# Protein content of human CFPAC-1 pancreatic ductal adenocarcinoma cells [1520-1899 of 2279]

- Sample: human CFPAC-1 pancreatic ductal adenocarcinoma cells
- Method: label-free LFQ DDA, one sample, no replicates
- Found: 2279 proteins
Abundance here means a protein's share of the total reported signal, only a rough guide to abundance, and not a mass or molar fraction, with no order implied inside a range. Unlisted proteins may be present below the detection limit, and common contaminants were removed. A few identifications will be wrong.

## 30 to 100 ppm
symbol	protein name
ABCF2	ATP-binding cassette sub-family F member 2
ABHD10	Palmitoyl-protein thioesterase ABHD10, mitochondrial
ACACA	Acetyl-CoA carboxylase 1
ACYP1	Acylphosphatase-1
ADD1	Alpha-adducin
AGFG1	Arf-GAP domain and FG repeat-containing protein 1
AGL	Glycogen debranching enzyme
AP1M1	AP-1 complex subunit mu-1
AP3D1	AP-3 complex subunit delta-1
ARFGAP2	ADP-ribosylation factor GTPase-activating protein 2
ARL3	ADP-ribosylation factor-like protein 3
ATP5ME	ATP synthase F(0) complex subunit e, mitochondrial
ATP5MK	ATP synthase F(0) complex subunit k, mitochondrial
ATP6V0A1	V-type proton ATPase 116 kDa subunit a 1
ATP6V1B2	V-type proton ATPase subunit B, brain isoform
BAG2	BAG family molecular chaperone regulator 2
CAMK2D	Calcium/calmodulin-dependent protein kinase type II subunit delta
CCAR1	Cell division cycle and apoptosis regulator protein 1
CDH2	Cadherin-2
CELF1	CUGBP Elav-like family member 1
CHD4	Chromodomain-helicase-DNA-binding protein 4
CHERP	Calcium homeostasis endoplasmic reticulum protein
CHP1	Calcineurin B homologous protein 1
COPG2	Coatomer subunit gamma-2
CPOX	Oxygen-dependent coproporphyrinogen-III oxidase, mitochondrial
CPT2	Carnitine O-palmitoyltransferase 2, mitochondrial
CST3	Cystatin-C
CTNNBL1	Beta-catenin-like protein 1
CWC15	Spliceosome-associated protein CWC15 homolog
CXCL5	C-X-C motif chemokine 5
DDX19A	ATP-dependent RNA helicase DDX19A
DDX23	Probable ATP-dependent RNA helicase DDX23
DDX39A	ATP-dependent RNA helicase DDX39A
DFFA	DNA fragmentation factor subunit alpha
DHRS3	Short-chain dehydrogenase/reductase 3
DIABLO	Diablo IAP-binding mitochondrial protein
DNAJC13	DnaJ homolog subfamily C member 13
DNAJC5	DnaJ homolog subfamily C member 5
DPY30	Protein dpy-30 homolog
DRG1	Developmentally-regulated GTP-binding protein 1
DTX3L	E3 ubiquitin-protein ligase DTX3L
DYNC1LI1	Cytoplasmic dynein 1 light intermediate chain 1
EIF2B3	Translation initiation factor eIF2B subunit gamma
ELMO3	Engulfment and cell motility protein 3
ELOVL5	Very long chain fatty acid elongase 5
EMC1	ER membrane protein complex subunit 1
EML2	Echinoderm microtubule-associated protein-like 2
ENAH	Protein enabled homolog
EPB41L2	Band 4.1-like protein 2
ERG28	Ergosterol biosynthetic protein 28 homolog
ERGIC2	Endoplasmic reticulum-Golgi intermediate compartment protein 2
ERLIN1	Erlin-1
EXOC4	Exocyst complex component 4
FAM114A1	Protein NOXP20
FKBP10	Peptidyl-prolyl cis-trans isomerase FKBP10
FUCA1	Tissue alpha-L-fucosidase
GALNT3	Polypeptide N-acetylgalactosaminyltransferase 3
GALNT7	N-acetylgalactosaminyltransferase 7
GAR1	H/ACA ribonucleoprotein complex subunit 1
GBE1	1,4-alpha-glucan-branching enzyme
GBF1	Golgi-specific brefeldin A-resistance guanine nucleotide exchange factor 1
GCHFR	GTP cyclohydrolase 1 feedback regulatory protein
GFM1	Elongation factor G, mitochondrial
GIPC1	PDZ domain-containing protein GIPC1
GLB1	Beta-galactosidase
GLS	Glutaminase kidney isoform, mitochondrial
GMPR2	GMP reductase 2
GSTT1	Glutathione S-transferase theta-1
GUK1	Guanylate kinase
H1-0	Histone H1.0
H1-10	Histone H1.10
HACD3	Very-long-chain (3R)-3-hydroxyacyl-CoA dehydratase 3
HAT1	Histone acetyltransferase type B catalytic subunit
HCFC1	Host cell factor 1
HEBP2	Heme-binding protein 2
HEXIM1	Protein HEXIM1
HIBADH	3-hydroxyisobutyrate dehydrogenase, mitochondrial
HKDC1	Hexokinase HKDC1
HP1BP3	Heterochromatin protein 1-binding protein 3
HPGD	15-hydroxyprostaglandin dehydrogenase [NAD(+)]
HSD17B11	Estradiol 17-beta-dehydrogenase 11
ICAM1	Intercellular adhesion molecule 1
IDH3G	Isocitrate dehydrogenase [NAD] subunit gamma, mitochondrial
IFI16	Gamma-interferon-inducible protein 16
IGFBP7	Insulin-like growth factor-binding protein 7
IK	Protein Red
KPNA6/KPNA5	Importin subunit alpha-7
LAMP2	Lysosome-associated membrane glycoprotein 2
LAMTOR1	Ragulator complex protein LAMTOR1
LAMTOR2	Ragulator complex protein LAMTOR2
LANCL1	Glutathione S-transferase LANCL1
LIMS1	LIM and senescent cell antigen-like-containing domain protein 1
LIN7C	Protein lin-7 homolog C
LNPEP	Leucyl-cystinyl aminopeptidase
LUC7L3	Luc7-like protein 3
M6PR	Cation-dependent mannose-6-phosphate receptor
MAVS	Mitochondrial antiviral-signaling protein
MCM4	DNA replication licensing factor MCM4
MET	Hepatocyte growth factor receptor
MOB1A	MOB kinase activator 1A
MOGS	Mannosyl-oligosaccharide glucosidase
MPI	Mannose-6-phosphate isomerase
MPRIP	Myosin phosphatase Rho-interacting protein
MRE11	Double-strand break repair protein MRE11
MTX2	Metaxin-2
MUC5B	Mucin-5B
MVD	Diphosphomevalonate decarboxylase
MYH10	Myosin-10
MYO1C	Unconventional myosin-Ic
MYO5A	Unconventional myosin-Va
NAA10	N-alpha-acetyltransferase 10
NAA50	N-alpha-acetyltransferase 50
NAGK	N-acetyl-D-glucosamine kinase
NCBP1	Nuclear cap-binding protein subunit 1
NCLN	BOS complex subunit NCLN
NDUFS6	NADH dehydrogenase [ubiquinone] iron-sulfur protein 6, mitochondrial
NDUFV1	NADH dehydrogenase [ubiquinone] flavoprotein 1, mitochondrial
NHERF2	Na(+)/H(+) exchange regulatory cofactor NHE-RF2
NHLRC2	NHL repeat-containing protein 2
NIT1	Deaminated glutathione amidase
NME3	Nucleoside diphosphate kinase 3
NOL3	Nucleolar protein 3
NPM3	Nucleoplasmin-3
NT5C3A	Cytosolic 5'-nucleotidase 3A
NUDCD2	NudC domain-containing protein 2
NUMB	Protein numb homolog
NUP153	Nuclear pore complex protein Nup153
NUP210	Nuclear pore membrane glycoprotein 210
NUP98	Nuclear pore complex protein Nup98-Nup96
OCC1	Overexpressed in colon carcinoma 1 protein
OSTF1	Osteoclast-stimulating factor 1
PCK2	Phosphoenolpyruvate carboxykinase [GTP], mitochondrial
PCYT1A	Choline-phosphate cytidylyltransferase A
PDCD10	Programmed cell death protein 10
PDXDC1	Pyridoxal-dependent decarboxylase domain-containing protein 1
PFAS	Phosphoribosylformylglycinamidine synthase
PIGK	GPI-anchor transamidase
PIGS	GPI-anchor transamidase component PIGS
PIN1	Peptidyl-prolyl cis-trans isomerase NIMA-interacting 1
PLBD2	Putative phospholipase B-like 2
PLOD1	Procollagen-lysine,2-oxoglutarate 5-dioxygenase 1
PMPCB	Mitochondrial-processing peptidase subunit beta
PMVK	Phosphomevalonate kinase
POF1B	Protein POF1B
POLR2B	DNA-directed RNA polymerase II subunit RPB2
PPM1A	Protein phosphatase 1A
PPME1	Protein phosphatase methylesterase 1
PPP1R12A	Protein phosphatase 1 regulatory subunit 12A
PPP1R18	Phostensin
PPP1R8	Nuclear inhibitor of protein phosphatase 1
PPP2R5D	Serine/threonine-protein phosphatase 2A 56 kDa regulatory subunit delta isoform
PPP5C	Serine/threonine-protein phosphatase 5
PRKAB1	5'-AMP-activated protein kinase subunit beta-1
PRKAR2A	cAMP-dependent protein kinase type II-alpha regulatory subunit
PRRC1	Protein PRRC1
PSIP1	PC4 and SFRS1-interacting protein
PSMF1	Proteasome inhibitor PI31 subunit
PTP4A2	Protein tyrosine phosphatase type IVA 2
PTPA	Serine/threonine-protein phosphatase 2A activator
PTPN12	Tyrosine-protein phosphatase non-receptor type 12
PURB	Transcriptional regulator protein Pur-beta
PYCR2	Pyrroline-5-carboxylate reductase 2
PYM1	Partner of Y14 and mago
RAB18	Ras-related protein Rab-18
RAB35	Ras-related protein Rab-35
RAB3GAP1	Rab3 GTPase-activating protein catalytic subunit
RAB3GAP2	Rab3 GTPase-activating protein non-catalytic subunit
RAE1	mRNA export factor RAE1
RASA1	Ras GTPase-activating protein 1
RAVER1	Ribonucleoprotein PTB-binding 1
RBBP9	Serine hydrolase RBBP9
RBM12	RNA-binding protein 12
RBM47	RNA-binding protein 47
RBPMS	RNA-binding protein with multiple splicing
RECQL	ATP-dependent DNA helicase Q1
RFC2	Replication factor C subunit 2
RHEB	GTP-binding protein Rheb
RNPS1	RNA-binding protein with serine-rich domain 1
SAP18	Histone deacetylase complex subunit SAP18
SARS2	Serine--tRNA ligase, mitochondrial
SCAMP2	Secretory carrier-associated membrane protein 2
SDF2L1	Stromal cell-derived factor 2-like protein 1
SEL1L	Protein sel-1 homolog 1
SEPHS1	Selenide, water dikinase 1
SEPTIN8	Septin-8
SGTA	Small glutamine-rich tetratricopeptide repeat-containing protein alpha
SH3BGRL	Adapter SH3BGRL
SH3GL1	Endophilin-A2
SKIC8	Superkiller complex protein 8
SLC25A11	Mitochondrial 2-oxoglutarate/malate carrier protein
SLC35B2	Adenosine 3'-phospho 5'-phosphosulfate transporter 1
SLPI	Antileukoproteinase
SMARCC2	SWI/SNF complex subunit SMARCC2
SMNDC1	Survival of motor neuron-related-splicing factor 30
SNRPG/SNRPGP15	Small nuclear ribonucleoprotein G
SOD2	Superoxide dismutase [Mn], mitochondrial
SON	Protein SON
SP100	Nuclear autoantigen Sp-100
SRPK1	SRSF protein kinase 1
STK39	STE20/SPS1-related proline-alanine-rich protein kinase
STRN3	Striatin-3
SUCLA2	Succinate--CoA ligase [ADP-forming] subunit beta, mitochondrial
SUMF2	Inactive C-alpha-formylglycine-generating enzyme 2
SYNJ2BP	Synaptojanin-2-binding protein
TAP2	Antigen peptide transporter 2
TAX1BP3	Tax1-binding protein 3
TBL1XR1	F-box-like/WD repeat-containing protein TBL1XR1
TFPI2	Tissue factor pathway inhibitor 2
TIMM13	Mitochondrial import inner membrane translocase subunit Tim13
TMCO1	Calcium load-activated calcium channel
TMEM263	Transmembrane protein 263
TMEM87A	Transmembrane protein 87A
TNS3	Tensin-3
TOMM34	Mitochondrial import receptor subunit TOM34
TPP1	Tripeptidyl-peptidase 1
TRMT10C	tRNA methyltransferase 10 homolog C
TSPAN15	Tetraspanin-15
TSPAN6	Tetraspanin-6
U2SURP	U2 snRNP-associated SURP motif-containing protein
UBA3	NEDD8-activating enzyme E1 catalytic subunit
UBE2L6	Ubiquitin/ISG15-conjugating enzyme E2 L6
UBTF	Nucleolar transcription factor 1
UFC1	Ubiquitin-fold modifier-conjugating enzyme 1
UNC13D	Protein unc-13 homolog D
UROD	Uroporphyrinogen decarboxylase
USP10	Ubiquitin carboxyl-terminal hydrolase 10
VPS4B	Vacuolar protein sorting-associated protein 4B
WASF2	Actin-binding protein WASF2
WBP11	WW domain-binding protein 11
WDR43	WD repeat-containing protein 43
WDR82	WD repeat-containing protein 82
XPO5	Exportin-5
YARS2	Tyrosine--tRNA ligase, mitochondrial
ZFR	Zinc finger RNA-binding protein

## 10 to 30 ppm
gene	description
AAMDC	Mth938 domain-containing protein
AASDHPPT	L-aminoadipate-semialdehyde dehydrogenase-phosphopantetheinyl transferase
ACAA1	3-ketoacyl-CoA thiolase, peroxisomal
ACADSB	Short/branched chain specific acyl-CoA dehydrogenase, mitochondrial
ACOT1/ACOT2	Acyl-coenzyme A thioesterase 1
ADAM8	Disintegrin and metalloproteinase domain-containing protein 8
ADPGK	ADP-dependent glucokinase
AP2S1	AP-2 complex subunit sigma
AP3B1	AP-3 complex subunit beta-1
ARFGAP1	ADP-ribosylation factor GTPase-activating protein 1
ARHGEF16	Rho guanine nucleotide exchange factor 16
ATP6V0D1	V-type proton ATPase subunit d 1
BCAR1	Breast cancer anti-estrogen resistance protein 1
BCAS2	Pre-mRNA-splicing factor SPF27
BIN1	Myc box-dependent-interacting protein 1
CASP7	Caspase-7
CDK5	Cyclin-dependent kinase 5
CEP170	Centrosomal protein of 170 kDa
CHMP4A	
CHORDC1	Cysteine and histidine-rich domain-containing protein 1
CHTOP	Chromatin target of PRMT1 protein
CNOT1	CCR4-NOT transcription complex subunit 1
CPSF7	Cleavage and polyadenylation specificity factor subunit 7
CSNK2A2	Casein kinase II subunit alpha'
CSTF1	Cleavage stimulation factor subunit 1
CUL3	Cullin-3
CUTA	Protein CutA
DCPS	m7GpppX diphosphatase
DCUN1D1	DCN1-like protein 1
DDX24	ATP-dependent RNA helicase DDX24
DDX27	Probable ATP-dependent RNA helicase DDX27
DHRS9	Dehydrogenase/reductase SDR family member 9
DNAJC10	DnaJ homolog subfamily C member 10
DNM1L	Dynamin-1-like protein
DNMT1	DNA (cytosine-5)-methyltransferase 1
DYNLL2	Dynein light chain 2, cytoplasmic
DYNLT1	Dynein light chain Tctex-type 1
EFEMP1	EGF-containing fibulin-like extracellular matrix protein 1
EIF2B1	Translation initiation factor eIF2B subunit alpha
ENDOD1	Endonuclease domain-containing 1 protein
EPS8L3	Epidermal growth factor receptor kinase substrate 8-like protein 3
EXOC8	Exocyst complex component 8
FAHD2A/FAHD2B	Oxaloacetate tautomerase FAHD2A, mitochondrial
FLOT2	Flotillin-2
FTSJ3	pre-rRNA 2'-O-ribose RNA methyltransferase FTSJ3
GALM	Galactose mutarotase
GBP4	Guanylate-binding protein 4
GCLM	Glutamate--cysteine ligase regulatory subunit
GLUL	Glutamine synthetase
GNL1	Guanine nucleotide-binding protein-like 1
GOLGB1	Golgin subfamily B member 1
GOLPH3	Golgi phosphoprotein 3
GRB7	Growth factor receptor-bound protein 7
HDGFL2	Hepatoma-derived growth factor-related protein 2
HMGN3	High mobility group nucleosome-binding domain-containing protein 3
ILVBL	2-hydroxyacyl-CoA lyase 2
ISOC2	Isochorismatase domain-containing protein 2
KCMF1	E3 ubiquitin-protein ligase KCMF1
KIAA1217	Sickle tail protein homolog
KPNA1	Importin subunit alpha-5
KYAT3	Kynurenine--oxoglutarate transaminase 3
LACTB	Serine beta-lactamase-like protein LACTB, mitochondrial
LAMC1	Laminin subunit gamma-1
LRRC40	Leucine-rich repeat-containing protein 40
MACROD1	ADP-ribose glycohydrolase MACROD1
MAPK3	Mitogen-activated protein kinase 3
MEAK7	MTOR-associated protein MEAK7
MMAB	Corrinoid adenosyltransferase MMAB
MMS19	MMS19 nucleotide excision repair protein homolog
MRPS7	Small ribosomal subunit protein uS7m
MRTO4	mRNA turnover protein 4 homolog
MUC4	Mucin-4
MYO1E	Unconventional myosin-Ie
NDRG3	Protein NDRG3
NDUFV2	NADH dehydrogenase [ubiquinone] flavoprotein 2, mitochondrial
NEK7	Serine/threonine-protein kinase Nek7
NHP2	H/ACA ribonucleoprotein complex subunit 2
NIF3L1	NIF3-like protein 1
NOC2L	Nucleolar complex protein 2 homolog
NOSIP	Nitric oxide synthase-interacting protein
NTPCR	Cancer-related nucleoside-triphosphatase
NUCB2	Nucleobindin-2
NUP205	Nuclear pore complex protein Nup205
NUP50	Nuclear pore complex protein Nup50
NUP62	Nuclear pore glycoprotein p62
OGFR	Opioid growth factor receptor
OSBPL3	Oxysterol-binding protein-related protein 3
PAWR	PRKC apoptosis WT1 regulator protein
PDHX	Pyruvate dehydrogenase protein X component, mitochondrial
PDIA5	Protein disulfide-isomerase A5
PELP1	Proline-, glutamic acid- and leucine-rich protein 1
PES1	Pescadillo homolog
PIGR	Polymeric immunoglobulin receptor
PKN2	Serine/threonine-protein kinase N2
PLBD1	Phospholipase B-like 1
PLRG1	Pleiotropic regulator 1
PMM2	Phosphomannomutase 2
PMPCA	Mitochondrial-processing peptidase subunit alpha
PPID	Peptidyl-prolyl cis-trans isomerase D
PRPF4	U4/U6 small nuclear ribonucleoprotein Prp4
PRXL2A	Peroxiredoxin-like 2A
PTBP3	Polypyrimidine tract-binding protein 3
PVR	Poliovirus receptor
RELA	Transcription factor p65
RMDN3	Regulator of microtubule dynamics protein 3
RO60	RNA-binding protein RO60
RPE	Ribulose-phosphate 3-epimerase
RPS6KA1	Ribosomal protein S6 kinase alpha-1
SART1	U4/U6.U5 tri-snRNP-associated protein 1
SDF2	Stromal cell-derived factor 2
SEC23B	Protein transport protein Sec23B
SEC63	Translocation protein SEC63 homolog
SF3A2	Splicing factor 3A subunit 2
SLC30A7	Zinc transporter 7
SMAD3/SMAD2	Mothers against decapentaplegic homolog 3
SNW1	SNW domain-containing protein 1
SPR	Sepiapterin reductase
SRD5A3	Polyprenal reductase
SREK1	Splicing regulatory glutamine/lysine-rich protein 1
STING1	Stimulator of interferon genes protein
STXBP2	Syntaxin-binding protein 2
SUPT5H	Transcription elongation factor SPT5
SYVN1	E3 ubiquitin-protein ligase synoviolin
TGOLN2	Trans-Golgi network integral membrane protein 2
THEM6	Protein THEM6
TM9SF4	Transmembrane 9 superfamily member 4
TMED4	Transmembrane emp24 domain-containing protein 4
TMPRSS4	Transmembrane protease serine 4
TMX2	Thioredoxin-related transmembrane protein 2
TP53I3	Quinone oxidoreductase PIG3
TPP2	Tripeptidyl-peptidase 2
TRA2A	Transformer-2 protein homolog alpha
TRAPPC3	Trafficking protein particle complex subunit 3
TRIR	Telomerase RNA component interacting RNase
TTC9	Tetratricopeptide repeat protein 9A
UBA5	Ubiquitin-like modifier-activating enzyme 5
UBE2V2	Ubiquitin-conjugating enzyme E2 variant 2
UNC45A	Protein unc-45 homolog A
USP14	Ubiquitin carboxyl-terminal hydrolase 14
VPS26B	Vacuolar protein sorting-associated protein 26B
VPS28	Vacuolar protein sorting-associated protein 28 homolog
VRK1	Serine/threonine-protein kinase VRK1
WFS1	Wolframin
XPOT	Exportin-T
ZC3H14	Zinc finger CCCH domain-containing protein 14
ZW10	Centromere/kinetochore protein zw10 homolog